# yjoB, Uncharacterized ATPase YjoB in Bacillus subtilis [O34703]

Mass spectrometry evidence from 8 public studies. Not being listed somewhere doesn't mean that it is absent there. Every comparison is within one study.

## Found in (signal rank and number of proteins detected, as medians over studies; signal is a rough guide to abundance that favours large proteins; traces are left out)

cultured cells — #710 of 1700 (6 studies, 490 to 940)
pellicle biofilm — #1300 of 2500 (1 study)

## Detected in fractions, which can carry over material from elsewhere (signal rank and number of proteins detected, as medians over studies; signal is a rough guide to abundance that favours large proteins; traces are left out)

cultured cells, soluble fraction — #420 of 1700 (1 study)

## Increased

subtilin-induced IsaA production (2 h) vs non-induced, in crude membrane fraction of Bacillus subtilis 168 carrying pRAG3::isaA grown in LB medium: quantified only in IsaA induced (n=3)
75 g/L surfactin (10 min) vs untreated, in Bacillus subtilis strain 168 (KM0) cells grown in mineral salt medium: 2.2× (n=3)
3% ethanol (60 min) vs untreated, in Bacillus subtilis PY79 wild-type cells: 2.7× (n=3)
3% ethanol (60 min) vs untreated, in stressosome deletion strain, in Bacillus subtilis PY79 cells with clean deletion of rsbRA-rsbS and all other stressosome components: 3.6× (n=3)
3% ethanol (60 min) vs untreated, in rsbRA/rsbS stop-codon strain, in Bacillus subtilis PY79 cells with stop codons in rsbRA and rsbS and deletion of other stressosome components: 3.5× (n=3)
ymcA deletion vs (p)ppGpp0 parent, late exponential phase, in Bacillus subtilis 168 cells grown in LB: 1.7× (n=4)
20 h vs 8 h of biofilm growth, in pellicle biofilm of Bacillus subtilis NCIB 3610: 1.6× (n=3)

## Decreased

60 min at 54 °C vs before heat shock, wild type, in Bacillus subtilis cultures grown in LB medium at 37 °C: 3.8× (n=3)
60 min at 54 °C vs before heat shock, ymcA deletion, in Bacillus subtilis cultures grown in LB medium at 37 °C: 3.1× (n=3)
transition phase vs late exponential phase, wild type, in Bacillus subtilis 168 cells grown in LB: 1.5× (n=4)